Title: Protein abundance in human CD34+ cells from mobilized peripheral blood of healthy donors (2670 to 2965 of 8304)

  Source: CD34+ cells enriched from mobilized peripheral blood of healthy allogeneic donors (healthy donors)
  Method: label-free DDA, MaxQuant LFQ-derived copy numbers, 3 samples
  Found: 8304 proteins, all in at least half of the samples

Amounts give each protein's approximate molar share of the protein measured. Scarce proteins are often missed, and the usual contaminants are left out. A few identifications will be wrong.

NFYB: 2.3 ppm; RFX5: 2.3 ppm; MFF: 2.3 ppm; MTHFD1L: 2.3 ppm; DNTTIP2: 2.3 ppm; CUL1: 2.3 ppm; NUP58: 2.3 ppm; RFTN1: 2.3 ppm; TMEM11: 2.3 ppm; MTFP1: 2.3 ppm; BPHL: 2.3 ppm; FXR2: 2.3 ppm; LRPAP1: 2.3 ppm; MAK16: 2.3 ppm; LCN2: 2.3 ppm; CYBB: 2.3 ppm.
CARS2: 2.3 ppm; AGTRAP: 2.3 ppm; MICOS13: 2.3 ppm; RABEP2: 2.3 ppm; NAGA: 2.3 ppm; SLTM: 2.3 ppm; BROX: 2.3 ppm; THOC5: 2.3 ppm; PPME1: 2.3 ppm; MRGBP: 2.3 ppm; WDR36: 2.3 ppm; UBE2G1: 2.3 ppm; MBD2: 2.3 ppm; RRP8: 2.3 ppm; EIF2B4: 2.3 ppm; STAM: 2.2 ppm.
ZC3HAV1L: 2.2 ppm; VPS16: 2.2 ppm; XPO5: 2.2 ppm; DYNLT1: 2.2 ppm; RASGRP2: 2.2 ppm; DNAJC2: 2.2 ppm; EMC2: 2.2 ppm; USP48: 2.2 ppm; PGK2: 2.2 ppm; PIGT: 2.2 ppm; ITGAM: 2.2 ppm; ZCCHC8: 2.2 ppm; INPP5F: 2.2 ppm; TRMT1: 2.2 ppm; BAG1: 2.2 ppm; INTS13: 2.2 ppm.
ATAD3A: 2.2 ppm; NUB1: 2.2 ppm; DUS3L: 2.2 ppm; GLTP: 2.2 ppm; FOXK1: 2.2 ppm; NUP214: 2.2 ppm; CTSA: 2.2 ppm; VPS33A: 2.2 ppm; TMEM192: 2.2 ppm; PPP6R1: 2.2 ppm; POGLUT3: 2.2 ppm; RING1: 2.2 ppm; BSPRY: 2.2 ppm; PPM1B: 2.2 ppm; ERI3: 2.2 ppm; PIGS: 2.2 ppm.
HTATIP2: 2.2 ppm; H1-2: 2.2 ppm; GTF3C4: 2.2 ppm; NFYC: 2.2 ppm; GOLPH3: 2.2 ppm; MEIS1: 2.2 ppm; ZC3H11A: 2.2 ppm; PPOX: 2.2 ppm; MAD1L1: 2.2 ppm; TUBB3: 2.2 ppm; ZC3H18: 2.2 ppm; MRPS24: 2.2 ppm; CKAP5: 2.2 ppm; ZC3H14: 2.2 ppm; RAB4A: 2.2 ppm; RDX: 2.2 ppm.
PDK3: 2.2 ppm; LACTB2: 2.2 ppm; UTP14A: 2.2 ppm; PIK3CD: 2.2 ppm; PCIF1: 2.2 ppm; QTRT1: 2.2 ppm; CMPK2: 2.2 ppm; NELFA: 2.2 ppm; VPS26C: 2.2 ppm; SIRT5: 2.2 ppm; GTF2H5: 2.2 ppm; PAAF1: 2.2 ppm; GPKOW: 2.2 ppm; RAB31: 2.2 ppm; CDK5: 2.1 ppm; PTCD3: 2.1 ppm.
LEMD2: 2.1 ppm; ADA2: 2.1 ppm; RBM12B: 2.1 ppm; MRPL21: 2.1 ppm; MRPS12: 2.1 ppm; CASP4: 2.1 ppm; RCOR1: 2.1 ppm; DDX41: 2.1 ppm; OPA3: 2.1 ppm; TAF9: 2.1 ppm; CWC27: 2.1 ppm; RCOR3: 2.1 ppm; GMPPB: 2.1 ppm; KPNA4: 2.1 ppm; CCDC93: 2.1 ppm; TNPO3: 2.1 ppm.
GNA13: 2.1 ppm; CPSF1: 2.1 ppm; FAHD2A: 2.1 ppm; MARCKSL1: 2.1 ppm; RGPD8: 2.1 ppm; NTHL1: 2.1 ppm; MT-ND4: 2.1 ppm; NSUN4: 2.1 ppm; CSNK1A1: 2.1 ppm; MT-CO3: 2.1 ppm; AARS2: 2.1 ppm; NIP7: 2.1 ppm; DCAF13: 2.1 ppm; CD38: 2.1 ppm; NUDCD3: 2.1 ppm; TOLLIP: 2.1 ppm.
HSH2D: 2.1 ppm; ACSM3: 2.1 ppm; RAP2B: 2.1 ppm; C1D: 2.1 ppm; ZCCHC3: 2.1 ppm; DDX54: 2.1 ppm; GEMIN5: 2.1 ppm; SDHAF4: 2.1 ppm; CPSF4: 2.1 ppm; TM9SF3: 2.1 ppm; RPP38: 2.1 ppm; ILVBL: 2.1 ppm; GINS3: 2.1 ppm; FLAD1: 2.1 ppm; ZNF638: 2.1 ppm; CASP10: 2.1 ppm.
SPINK2: 2.1 ppm; MVB12A: 2.1 ppm; SPART: 2.1 ppm; ARMC6: 2.1 ppm; LRRC57: 2.1 ppm; IBA57: 2.1 ppm; RIOX2: 2.1 ppm; ACBD3: 2.1 ppm; CREG1: 2.1 ppm; ACAD8: 2 ppm; UBE2D1: 2 ppm; TMEM167A: 2 ppm; CAMK1D: 2 ppm; DBN1: 2 ppm; POTEF: 2 ppm, seen in 2 of 3; SCLY: 2 ppm.
MACF1: 2 ppm; NSMCE3: 2 ppm; NOC3L: 2 ppm; TTC38: 2 ppm; RUSF1: 2 ppm; SEC63: 2 ppm; RBM28: 2 ppm; NOSIP: 2 ppm; BAG5: 2 ppm; TIMM21: 2 ppm; IMPACT: 2 ppm; PRKAG1: 2 ppm; BORCS5: 2 ppm; ITGAL: 2 ppm; MRPS15: 2 ppm; GSTT1: 2 ppm.
RHOT1: 2 ppm; GEMIN6: 2 ppm; DNAJC17: 2 ppm; UBA5: 2 ppm; PFKM: 2 ppm; RNF20: 2 ppm; WDR74: 2 ppm; UBE2G2: 2 ppm; NUP160: 2 ppm; MCU: 2 ppm; NCF1C: 2 ppm; MRPS2: 2 ppm; STK24: 2 ppm; SUGP2: 2 ppm; IMPDH1: 2 ppm; IKBKG: 2 ppm.
CTDP1: 2 ppm; PPIG: 2 ppm; NOP9: 2 ppm; SLC3A2: 2 ppm; PWP1: 2 ppm; DEPTOR: 2 ppm; MRPL48: 2 ppm; HDDC2: 2 ppm; MORF4L1: 2 ppm; NRGN: 2 ppm; TUBGCP2: 2 ppm; CLPX: 2 ppm; SPAG9: 2 ppm; ASF1B: 2 ppm; KRI1: 2 ppm; DCUN1D5: 2 ppm.
CTNND1: 2 ppm; SYF2: 2 ppm; IPO4: 2 ppm; THNSL1: 2 ppm; PREB: 2 ppm; LACTB: 2 ppm; IFT27: 2 ppm; HSPBP1: 2 ppm; DCTN4: 2 ppm; STX4: 2 ppm; HK2: 2 ppm; TRAF3IP3: 2 ppm; CMTR1: 2 ppm; GRIPAP1: 2 ppm; TIMM17B: 2 ppm; S100A2: 2 ppm, seen in 2 of 3.
SSBP3: 2 ppm; DNAJC11: 2 ppm; TM9SF4: 2 ppm; PTGR3: 1.9 ppm; TRMT1L: 1.9 ppm; INTS3: 1.9 ppm; PTP4A2: 1.9 ppm; VPS13C: 1.9 ppm; SDF2L1: 1.9 ppm; KDM3B: 1.9 ppm; NCBP3: 1.9 ppm; METTL1: 1.9 ppm; TBCD: 1.9 ppm; VPS33B: 1.9 ppm; GBP1: 1.9 ppm; NOC4L: 1.9 ppm.
PPP1R9B: 1.9 ppm; CRABP1: 1.9 ppm, seen in 2 of 3; PNKD: 1.9 ppm; ELP3: 1.9 ppm; RAD18: 1.9 ppm; MMUT: 1.9 ppm; TCEAL4: 1.9 ppm; YEATS4: 1.9 ppm; PDE6D: 1.9 ppm; ELP5: 1.9 ppm; ACP2: 1.9 ppm; FGFR1OP2: 1.9 ppm; CUSTOS: 1.9 ppm; TMX2: 1.9 ppm; RPL7L1: 1.9 ppm; HLA-E: 1.9 ppm.
DCAKD: 1.9 ppm; GALNT2: 1.9 ppm; Mgu: 1.9 ppm; NRM: 1.9 ppm; FHIP2A: 1.9 ppm; GALT: 1.9 ppm; GLG1: 1.9 ppm; PBRM1: 1.9 ppm; IDE: 1.9 ppm; NUP153: 1.9 ppm; EXOC5: 1.9 ppm; DNAAF5: 1.9 ppm; RDH14: 1.9 ppm; CDS2: 1.9 ppm; PDPR: 1.9 ppm; IWS1: 1.9 ppm.
PDF: 1.9 ppm; FDFT1: 1.9 ppm; EXOSC9: 1.9 ppm; LARS2: 1.9 ppm; PSMG3: 1.9 ppm; LYRM4: 1.9 ppm; HEATR1: 1.9 ppm; AQR: 1.9 ppm; WDFY1: 1.9 ppm; IRF5: 1.9 ppm; CNOT3: 1.9 ppm; AP1S1: 1.9 ppm; MAP2K1: 1.9 ppm; TACO1: 1.9 ppm; RFC1: 1.9 ppm; ARL6IP6: 1.9 ppm.
GALNT1: 1.9 ppm; APOL2: 1.9 ppm; CHD3: 1.9 ppm; MPC2: 1.9 ppm; STXBP3: 1.9 ppm; DAGLB: 1.9 ppm; RABL6: 1.9 ppm; EML4: 1.9 ppm.